B3KS79 – cDNA FLJ35730 fis, clone TESTI2003131, highly similar to ALPHA-1-ANTICHYMOTRYPSIN, Homo sapiens

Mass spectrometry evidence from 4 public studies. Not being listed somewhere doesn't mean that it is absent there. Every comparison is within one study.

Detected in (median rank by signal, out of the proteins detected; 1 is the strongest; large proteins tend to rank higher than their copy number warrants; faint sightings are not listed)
- kidney perfusate  #9 of 310 (1 study)
- craniopharyngioma  #110 of 5300 (1 study)
- liver perfusate  #40 of 170 (1 study)
- mitral valve  #99 of 780 (1 study)
- liver microtissues  #340 of 1300 (1 study)